## AAE18 (Probable acyl-activating enzyme 18, peroxisomal) in Arabidopsis thaliana [Q84P17]

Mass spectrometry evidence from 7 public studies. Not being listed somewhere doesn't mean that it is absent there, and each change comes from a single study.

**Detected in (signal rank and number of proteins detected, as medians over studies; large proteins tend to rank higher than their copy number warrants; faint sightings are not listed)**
* root; no. 3400 of 7300 (2 studies, 2200 to 4500)
* seedling; no. 3100 of 5000 (1 study)
* seed; no. 4600 of 7800 (1 study)

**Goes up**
* seeds of Arabidopsis thaliana accession Cvi-0 vs seeds of Arabidopsis thaliana accession Col-0; Cvi-0 vs Col-0, imbibed seeds, polysomal fraction: 2x (n=3)
* seedlings of Arabidopsis thaliana Col-0; 150 mM NaCl for 2 days vs untreated, in Col-0: quantified only in Col-0 salt (n=3)
* Arabidopsis thaliana plants; nitrogen starvation vs control with nitrogen, in atg5 knockout: quantified only in atg5 N starvation (n=4)

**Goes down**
* seeds of Arabidopsis thaliana accession Cvi-0; imbibed (48 h) vs after-ripened seeds, monosomal fraction: 1.7x (n=3)
* whole seedlings of Arabidopsis thaliana Col-0 grown 3 days in the dark; 48 h white light vs 0 h (etiolated): 2.3x (n=3)